Collagen type XI alpha 2 chain (COL11A2), Equus caballus

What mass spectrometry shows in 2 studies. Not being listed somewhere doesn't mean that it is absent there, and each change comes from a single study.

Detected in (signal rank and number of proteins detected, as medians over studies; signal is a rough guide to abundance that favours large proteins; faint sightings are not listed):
  articular cartilage	no. 160 of 3000 (1 study)
  common digital extensor tendon	no. 1600 of 3800 (1 study)
  deep digital flexor tendon	no. 2100 of 3900 (1 study)

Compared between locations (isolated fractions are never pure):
  superficial digital flexor tendon vs common digital extensor tendon — Equus caballus — 3.7× lower (n=19)